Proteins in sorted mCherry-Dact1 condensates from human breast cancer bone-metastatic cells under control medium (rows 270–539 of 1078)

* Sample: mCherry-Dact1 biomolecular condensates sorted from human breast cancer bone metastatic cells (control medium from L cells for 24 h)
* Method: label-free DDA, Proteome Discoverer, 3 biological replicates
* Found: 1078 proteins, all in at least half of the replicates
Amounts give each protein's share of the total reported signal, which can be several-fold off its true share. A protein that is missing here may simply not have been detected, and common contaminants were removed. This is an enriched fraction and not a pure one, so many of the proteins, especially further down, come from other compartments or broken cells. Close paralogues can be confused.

Eukaryotic translation initiation factor 3 subunit E (EIF3E) [P60228]: 0.028%; Poly [ADP-ribose] polymerase 1 (PARP1) [P09874]: 0.028%; Protein DEK (DEK) [P35659]: 0.028%; Serine hydroxymethyltransferase, mitochondrial (SHMT2) [P34897]: 0.028%; Purine nucleoside phosphorylase (PNP) [P00491]: 0.028%; Heat shock protein 105 kDa (HSPH1) [Q92598]: 0.028%; Aspartate--tRNA ligase, cytoplasmic (DARS1) [P14868]: 0.028%; Elongation factor 1-beta (EEF1B2) [P24534]: 0.028%; Nuclear mitotic apparatus protein 1 (NUMA1) [Q14980]: 0.028%; 5'-nucleotidase (NT5E) [P21589]: 0.028%; Large neutral amino acids transporter small subunit 1 (SLC7A5) [Q01650]: 0.027%; Heterogeneous nuclear ribonucleoprotein U-like protein 2 (HNRNPUL2) [Q1KMD3]: 0.027%; 28S rRNA (cytosine(4447)-C(5))-methyltransferase (NOP2) [P46087]: 0.027%; Small ribosomal subunit protein uS7 (RPS5) [P46782]: 0.026%; Serine/threonine-protein phosphatase 2A 65 kDa regulatory subunit A alpha isoform (PPP2R1A) [P30153]: 0.026%; Proteasome subunit alpha type-3 (PSMA3) [P25788]: 0.026%; SWI/SNF complex subunit SMARCC2 (SMARCC2) [Q8TAQ2]: 0.026%; Small ribosomal subunit protein eS6 (RPS6) [P62753]: 0.026%; Scaffold attachment factor B1 (SAFB) [Q15424]: 0.026%; Acetyl-CoA acetyltransferase, cytosolic (ACAT2) [Q9BWD1]: 0.026%; Cytoskeleton-associated protein 4 (CKAP4) [Q07065]: 0.026%; Protein disulfide-isomerase A4 (PDIA4) [P13667]: 0.026%.
Dihydropyrimidinase-related protein 2 (DPYSL2) [Q16555]: 0.025%; Ezrin (EZR) [P15311]: 0.025%; Splicing factor 3B subunit 2 (SF3B2) [Q13435]: 0.025%; Glucose-6-phosphate 1-dehydrogenase (G6PD) [P11413]: 0.025%; RNA cytidine acetyltransferase (NAT10) [Q9H0A0]: 0.025%; Epidermal growth factor receptor (EGFR) [P00533]: 0.025%; Thioredoxin (TXN) [P10599]: 0.024%; Lamina-associated polypeptide 2, isoform alpha (TMPO) [P42166]: 0.024%; Proteasome subunit alpha type-4 (PSMA4) [P25789]: 0.024%; Ubiquitin-like modifier-activating enzyme 1 (UBA1) [P22314]: 0.024%; Cathepsin D (CTSD) [P07339]: 0.024%; Phosphatidylethanolamine-binding protein 1 (PEBP1) [P30086]: 0.024%; Small ribosomal subunit protein uS2 (RPSA) [P08865]: 0.024%; Large ribosomal subunit protein uL13 (RPL13A) [P40429]: 0.024%; Small ribosomal subunit protein eS17 (RPS17) [P08708]: 0.024%; Heterogeneous nuclear ribonucleoprotein A/B (HNRNPAB) [Q99729]: 0.023%; GTP-binding protein 4 (GTPBP4) [Q9BZE4]: 0.023%; Nucleolar protein 58 (NOP58) [Q9Y2X3]: 0.023%; Inhibitor of nuclear factor kappa-B kinase-interacting protein (IKBIP) [Q70UQ0]: 0.023%; Casein kinase II subunit alpha' (CSNK2A2) [P19784]: 0.023%; Eukaryotic translation initiation factor 3 subunit L (EIF3L) [Q9Y262]: 0.023%; SERPINE1 mRNA-binding protein 1 (SERBP1) [Q8NC51]: 0.023%.
Actin-related protein 2/3 complex subunit 4 (ARPC4) [P59998]: 0.023%; Fatty acid-binding protein 5 (FABP5) [Q01469]: 0.023%; 6-phosphogluconate dehydrogenase, decarboxylating (PGD) [P52209]: 0.023%; RuvB-like 2 (RUVBL2) [Q9Y230]: 0.023%; Serine/arginine-rich splicing factor 3 (SRSF3) [P84103]: 0.022%; ATP-dependent RNA helicase DDX3X (DDX3X) [O00571]: 0.022%; Splicing factor 3A subunit 1 (SF3A1) [Q15459]: 0.022%; Lysozyme C (LYZ) [P61626]: 0.022%; Sarcoplasmic/endoplasmic reticulum calcium ATPase 2 (ATP2A2) [P16615]: 0.022%; Small ribosomal subunit protein eS26 (RPS26) [P62854]: 0.022%; Structural maintenance of chromosomes protein 1A (SMC1A) [Q14683]: 0.022%; Galectin-1 (LGALS1) [P09382]: 0.022%; Splicing factor 3A subunit 3 (SF3A3) [Q12874]: 0.022%; ATP-dependent RNA helicase DDX18 (DDX18) [Q9NVP1]: 0.022%; Large ribosomal subunit protein eL32 (RPL32) [P62910]: 0.022%; AP-2 complex subunit beta (AP2B1) [P63010]: 0.022%; Glucosidase 2 subunit beta (PRKCSH) [P14314]: 0.022%; Eukaryotic translation initiation factor 3 subunit B (EIF3B) [P55884]: 0.022%; Myb-binding protein 1A (MYBBP1A) [Q9BQG0]: 0.021%; Tyrosine--tRNA ligase, cytoplasmic (YARS1) [P54577]: 0.021%; THO complex subunit 4 (ALYREF) [Q86V81]: 0.021%; Bifunctional purine biosynthesis protein ATIC (ATIC) [P31939]: 0.021%.
Proteasome subunit alpha type-7 (PSMA7) [O14818]: 0.021%; Nascent polypeptide-associated complex subunit alpha (NACA) [Q13765]: 0.021%; Serine/arginine-rich splicing factor 1 (SRSF1) [Q07955]: 0.021%; Eukaryotic translation initiation factor 4 gamma 1 (EIF4G1) [Q04637]: 0.021%; Bifunctional phosphoribosylaminoimidazole carboxylase/phosphoribosylaminoimidazole succinocarboxamide synthetase (PAICS) [P22234]: 0.021%; Caveolin-1 (CAV1) [Q03135]: 0.021%; Nicotinamide phosphoribosyltransferase (NAMPT) [P43490]: 0.021%; Importin-7 (IPO7) [O95373]: 0.02%; Exportin-1 (XPO1) [O14980]: 0.02%; Aspartate aminotransferase, cytoplasmic (GOT1) [P17174]: 0.02%; Ras-related protein Rab-11A (RAB11A) [P62491]: 0.02%; Large ribosomal subunit protein eL21 (RPL21) [P46778]: 0.02%; Histone H2A type 1-C (H2AC6) [Q93077]: 0.02%; Eukaryotic translation initiation factor 3 subunit C-like protein (EIF3CL) [B5ME19]: 0.02%; Poly(rC)-binding protein 1 (PCBP1) [Q15365]: 0.02%; Calpain-2 catalytic subunit (CAPN2) [P17655]: 0.02%; Glycine--tRNA ligase (GARS1) [P41250]: 0.02%; Actin-related protein 3 (ACTR3) [P61158]: 0.019%; DNA damage-binding protein 1 (DDB1) [Q16531]: 0.019%; Elongation factor Tu, mitochondrial (TUFM) [P49411]: 0.019%; NHP2-like protein 1 (SNU13) [P55769]: 0.019%; Thioredoxin-dependent peroxide reductase, mitochondrial (PRDX3) [P30048]: 0.019%.
eIF5-mimic protein 2 (BZW1) [Q7L1Q6]: 0.019%; Large ribosomal subunit protein uL29 (RPL35) [P42766]: 0.019%; Splicing factor 3B subunit 1 (SF3B1) [O75533]: 0.019%; Proteasome subunit beta type-5 (PSMB5) [P28074]: 0.019%; Prohibitin 1 (PHB1) [P35232]: 0.018%; DNA repair nuclease/redox regulator APEX1 (APEX1) [P27695]: 0.018%; Ribosome biogenesis protein BRX1 homolog (BRIX1) [Q8TDN6]: 0.018%; Protein disulfide-isomerase A6 (PDIA6) [Q15084]: 0.018%; Coatomer subunit delta (ARCN1) [P48444]: 0.018%; Heterochromatin protein 1-binding protein 3 (HP1BP3) [Q5SSJ5]: 0.018%; Proteasome subunit alpha type-6 (PSMA6) [P60900]: 0.018%; CD44 antigen (CD44) [P16070]: 0.018%; Actin-related protein 2/3 complex subunit 2 (ARPC2) [O15144]: 0.018%; Proteasome subunit alpha type-2 (PSMA2) [P25787]: 0.018%; Staphylococcal nuclease domain-containing protein 1 (SND1) [Q7KZF4]: 0.018%; Eukaryotic translation initiation factor 2 subunit 1 (EIF2S1) [P05198]: 0.018%; 14-3-3 protein theta (YWHAQ) [P27348]: 0.018%; Kinesin-1 heavy chain (KIF5B) [P33176]: 0.018%; Dolichyl-diphosphooligosaccharide--protein glycosyltransferase subunit 1 (RPN1) [P04843]: 0.017%; Ras-related protein Rab-10 (RAB10) [P61026]: 0.017%; Lysine--tRNA ligase (KARS1) [Q15046]: 0.017%; Actin-related protein 2 (ACTR2) [P61160]: 0.017%.
Hexokinase-1 (HK1) [P19367]: 0.017%; Calcyclin-binding protein (CACYBP) [Q9HB71]: 0.017%; Endoplasmic reticulum resident protein 29 (ERP29) [P30040]: 0.017%; Small nuclear ribonucleoprotein-associated proteins B and B' (SNRPB) [P14678]: 0.017%; 26S proteasome non-ATPase regulatory subunit 11 (PSMD11) [O00231]: 0.017%; U1 small nuclear ribonucleoprotein A (SNRPA) [P09012]: 0.017%; DBIRD complex subunit ZNF326 (ZNF326) [Q5BKZ1]: 0.017%; Programmed cell death 6-interacting protein (PDCD6IP) [Q8WUM4]: 0.017%; Fascin (FSCN1) [Q16658]: 0.017%; 26S proteasome regulatory subunit 7 (PSMC2) [P35998]: 0.017%; Eukaryotic translation initiation factor 3 subunit I (EIF3I) [Q13347]: 0.017%; 26S proteasome non-ATPase regulatory subunit 1 (PSMD1) [Q99460]: 0.017%; Probable rRNA-processing protein EBP2 (EBNA1BP2) [Q99848]: 0.017%; High mobility group protein B3 (HMGB3) [O15347]: 0.016%; Aspartate aminotransferase, mitochondrial (GOT2) [P00505]: 0.016%; Caveolae-associated protein 1 (CAVIN1) [Q6NZI2]: 0.016%; Coactosin-like protein (COTL1) [Q14019]: 0.016%; Replication protein A 70 kDa DNA-binding subunit (RPA1) [P27694]: 0.016%; Protein Niban 2 (NIBAN2) [Q96TA1]: 0.016%; Kinectin (KTN1) [Q86UP2]: 0.016%; Hypoxia up-regulated protein 1 (HYOU1) [Q9Y4L1]: 0.016%; ATP-dependent RNA helicase DDX1 (DDX1) [Q92499]: 0.016%.
F-actin-capping protein subunit alpha-1 (CAPZA1) [P52907]: 0.016%; Ribosome-binding protein 1 (RRBP1) [Q9P2E9]: 0.016%; Citrate synthase, mitochondrial (CS) [O75390]: 0.016%; 14-3-3 protein gamma (YWHAG) [P61981]: 0.016%; Importin-5 (IPO5) [O00410]: 0.016%; Leucine--tRNA ligase, cytoplasmic (LARS1) [Q9P2J5]: 0.016%; Pancreatic adenocarcinoma up-regulated factor (ZG16B) [Q96DA0]: 0.015%; Large ribosomal subunit protein eL24 (RPL24) [P83731]: 0.015%; Mitochondrial import receptor subunit TOM70 (TOMM70) [O94826]: 0.015%; 26S proteasome non-ATPase regulatory subunit 13 (PSMD13) [Q9UNM6]: 0.015%; Small ubiquitin-related modifier 2 (SUMO2) [P61956]: 0.015%; Serine/arginine-rich splicing factor 2 (SRSF2) [Q01130]: 0.015%; Annexin A3 (ANXA3) [P12429]: 0.015%; Serine/threonine-protein kinase VRK1 (VRK1) [Q99986]: 0.015%; Heterogeneous nuclear ribonucleoprotein F (HNRNPF) [P52597]: 0.015%; Glutamate dehydrogenase 1, mitochondrial (GLUD1) [P00367]: 0.015%; Zinc finger RNA-binding protein (ZFR) [Q96KR1]: 0.015%; 26S proteasome regulatory subunit 4 (PSMC1) [P62191]: 0.015%; mRNA turnover protein 4 homolog (MRTO4) [Q9UKD2]: 0.015%; Heat shock protein beta-1 (HSPB1) [P04792]: 0.014%; Protein S100-A11 (S100A11) [P31949]: 0.014%; Histidine--tRNA ligase, cytoplasmic (HARS1) [P12081]: 0.014%.
Ribosome biogenesis regulatory protein homolog (RRS1) [Q15050]: 0.014%; Histone H2AX (H2AX) [P16104]: 0.014%; Copine-1 (CPNE1) [Q99829]: 0.014%; Phosphoglucomutase-1 (PGM1) [P36871]: 0.014%; Amino acid transporter heavy chain SLC3A2 (SLC3A2) [P08195]: 0.014%; Structural maintenance of chromosomes protein 3 (SMC3) [Q9UQE7]: 0.014%; Serine/arginine-rich splicing factor 6 (SRSF6) [Q13247]: 0.014%; B-cell receptor-associated protein 31 (BCAP31) [P51572]: 0.014%; Arginase-1 (ARG1) [P05089]: 0.014%; Trifunctional enzyme subunit alpha, mitochondrial (HADHA) [P40939]: 0.014%; Protein SET (SET) [Q01105]: 0.014%; Cyclin-dependent kinase 1 (CDK1) [P06493]: 0.014%; Ras GTPase-activating protein-binding protein 1 (G3BP1) [Q13283]: 0.013%; Ubiquitin-conjugating enzyme E2 variant 1 (UBE2V1) [Q13404]: 0.013%; Ran-specific GTPase-activating protein (RANBP1) [P43487]: 0.013%; Paraspeckle component 1 (PSPC1) [Q8WXF1]: 0.013%; 116 kDa U5 small nuclear ribonucleoprotein component (EFTUD2) [Q15029]: 0.013%; Histone-binding protein RBBP7 (RBBP7) [Q16576]: 0.013%; ADP-ribosylation factor 3 (ARF3) [P61204]: 0.013%; MICOS complex subunit MIC60 (IMMT) [Q16891]: 0.013%; EH domain-containing protein 1 (EHD1) [Q9H4M9]: 0.013%; Coatomer subunit beta (COPB1) [P53618]: 0.013%.
Protein arginine N-methyltransferase 1 (PRMT1) [Q99873]: 0.013%; Leucine-rich repeat-containing protein 59 (LRRC59) [Q96AG4]: 0.013%; KRR1 small subunit processome component homolog (KRR1) [Q13601]: 0.013%; Eukaryotic translation initiation factor 3 subunit H (EIF3H) [O15372]: 0.013%; Large ribosomal subunit protein eL43 (RPL37A) [P61513]: 0.013%; Transformer-2 protein homolog beta (TRA2B) [P62995]: 0.013%; Ras-related protein Rab-7a (RAB7A) [P51149]: 0.013%; F-actin-capping protein subunit beta (CAPZB) [P47756]: 0.013%; RNA-binding protein 14 (RBM14) [Q96PK6]: 0.013%; Importin subunit alpha-1 (KPNA2) [P52292]: 0.013%; Microtubule-associated protein RP/EB family member 1 (MAPRE1) [Q15691]: 0.013%; Bifunctional glutamate/proline--tRNA ligase (EPRS1) [P07814]: 0.013%; ELAV-like protein 1 (ELAVL1) [Q15717]: 0.013%; Large ribosomal subunit protein uL15 (RPL27A) [P46776]: 0.013%; Proteasome subunit beta type-1 (PSMB1) [P20618]: 0.013%; Small ribosomal subunit protein uS10 (RPS20) [P60866]: 0.012%; Thioredoxin domain-containing protein 5 (TXNDC5) [Q8NBS9]: 0.012%; Lactoylglutathione lyase (GLO1) [Q04760]: 0.012%; Eukaryotic translation initiation factor 5B (EIF5B) [O60841]: 0.012%; Very-long-chain 3-oxoacyl-CoA reductase (HSD17B12) [Q53GQ0]: 0.012%; Translationally-controlled tumor protein (TPT1) [P13693]: 0.012%; Signal recognition particle 14 kDa protein (SRP14) [P37108]: 0.012%.
Small nuclear ribonucleoprotein Sm D1 (SNRPD1) [P62314]: 0.012%; Catalase (CAT) [P04040]: 0.012%; Sequestosome-1 (SQSTM1) [Q13501]: 0.012%; U2 small nuclear ribonucleoprotein A' (SNRPA1) [P09661]: 0.012%; Small ribosomal subunit protein eS27 (RPS27) [P42677]: 0.012%; Protein POF1B (POF1B) [Q8WVV4]: 0.012%; Protein SON (SON) [P18583]: 0.012%; Single-stranded DNA-binding protein, mitochondrial (SSBP1) [Q04837]: 0.012%; Thyroid hormone receptor-associated protein 3 (THRAP3) [Q9Y2W1]: 0.012%; Ras-related protein Rab-5C (RAB5C) [P51148]: 0.012%; Stalled ribosome sensor GCN1 (GCN1) [Q92616]: 0.012%; Protein transport protein Sec61 subunit alpha isoform 1 (SEC61A1) [P61619]: 0.012%; Myosin regulatory light chain 12B (MYL12B) [O14950]: 0.012%; Peptidyl-prolyl cis-trans isomerase FKBP4 (FKBP4) [Q02790]: 0.012%; RuvB-like 1 (RUVBL1) [Q9Y265]: 0.012%; Histone deacetylase complex subunit SAP18 (SAP18) [O00422]: 0.011%; Peroxiredoxin-6 (PRDX6) [P30041]: 0.011%; Lupus La protein (SSB) [P05455]: 0.011%; Eukaryotic translation initiation factor 2 subunit 3 (EIF2S3) [P41091]: 0.011%; Thioredoxin reductase 1, cytoplasmic (TXNRD1) [Q16881]: 0.011%; Ephrin type-A receptor 2 (EPHA2) [P29317]: 0.011%; Dolichyl-diphosphooligosaccharide--protein glycosyltransferase 48 kDa subunit (DDOST) [P39656]: 0.011%.
Hsp90 co-chaperone Cdc37 (CDC37) [Q16543]: 0.011%; UTP--glucose-1-phosphate uridylyltransferase (UGP2) [Q16851]: 0.011%; Large ribosomal subunit protein eL29 (RPL29) [P47914]: 0.011%; Arginine--tRNA ligase, cytoplasmic (RARS1) [P54136]: 0.011%; Septin-9 (SEPTIN9) [Q9UHD8]: 0.011%; PC4 and SFRS1-interacting protein (PSIP1) [O75475]: 0.011%; Acidic leucine-rich nuclear phosphoprotein 32 family member B (ANP32B) [Q92688]: 0.011%; Septin-2 (SEPTIN2) [Q15019]: 0.011%; Tubulin beta-6 chain (TUBB6) [Q9BUF5]: 0.011%; Serine/arginine-rich splicing factor 9 (SRSF9) [Q13242]: 0.011%; Bleomycin hydrolase (BLMH) [Q13867]: 0.011%; Zinc-alpha-2-glycoprotein (AZGP1) [P25311]: 0.011%; Dolichyl-diphosphooligosaccharide--protein glycosyltransferase subunit 2 (RPN2) [P04844]: 0.011%; Caprin-1 (CAPRIN1) [Q14444]: 0.011%; Vesicle-associated membrane protein-associated protein A (VAPA) [Q9P0L0]: 0.011%; DNA replication licensing factor MCM3 (MCM3) [P25205]: 0.011%; SAP domain-containing ribonucleoprotein (SARNP) [P82979]: 0.011%; Dihydrolipoyl dehydrogenase, mitochondrial (DLD) [P09622]: 0.011%; Tubulin-specific chaperone A (TBCA) [O75347]: 0.011%; Cold shock domain-containing protein E1 (CSDE1) [O75534]: 0.01%; Small ribosomal subunit protein eS12 (RPS12) [P25398]: 0.01%; Nucleoside diphosphate kinase A (NME1) [P15531]: 0.01%.
Activator of 90 kDa heat shock protein ATPase homolog 1 (AHSA1) [O95433]: 0.01%; WD repeat-containing protein 3 (WDR3) [Q9UNX4]: 0.01%; Actin-related protein 2/3 complex subunit 1B (ARPC1B) [O15143]: 0.01%; ATP-binding cassette sub-family E member 1 (ABCE1) [P61221]: 0.01%; Chloride intracellular channel protein 4 (CLIC4) [Q9Y696]: 0.01%; Eukaryotic translation initiation factor 6 (EIF6) [P56537]: 0.01%; Proteasome subunit beta type-4 (PSMB4) [P28070]: 0.01%; S-adenosylmethionine synthase isoform type-2 (MAT2A) [P31153]: 0.01%; 26S proteasome regulatory subunit 6B (PSMC4) [P43686]: 0.0099%; Ubiquitin-conjugating enzyme E2 L3 (UBE2L3) [P68036]: 0.0098%; Obg-like ATPase 1 (OLA1) [Q9NTK5]: 0.0098%; Non-histone chromosomal protein HMG-14 (HMGN1) [P05114]: 0.0098%; Pre-mRNA-processing factor 6 (PRPF6) [O94906]: 0.0098%; Alpha-centractin (ACTR1A) [P61163]: 0.0097%; RNA-binding protein 8A (RBM8A) [Q9Y5S9]: 0.0097%; Ribosomal RNA small subunit methyltransferase NEP1 (EMG1) [Q92979]: 0.0097%; Neutral cholesterol ester hydrolase 1 (NCEH1) [Q6PIU2]: 0.0096%; Very-long-chain enoyl-CoA reductase (TECR) [Q9NZ01]: 0.0096%; Serpin H1 (SERPINH1) [P50454]: 0.0096%; NEDD8-conjugating enzyme Ubc12 (UBE2M) [P61081]: 0.0095%; Cytosolic non-specific dipeptidase (CNDP2) [Q96KP4]: 0.0095%; 14-3-3 protein eta (YWHAH) [Q04917]: 0.0095%.
Ras-related C3 botulinum toxin substrate 1 (RAC1) [P63000]: 0.0095%; 26S proteasome non-ATPase regulatory subunit 12 (PSMD12) [O00232]: 0.0095%; Proteasome subunit beta type-6 (PSMB6) [P28072]: 0.0095%; Aldo-keto reductase family 1 member B1 (AKR1B1) [P15121]: 0.0094%; DNA (cytosine-5)-methyltransferase 1 (DNMT1) [P26358]: 0.0094%; H/ACA ribonucleoprotein complex subunit 1 (GAR1) [Q9NY12]: 0.0094%.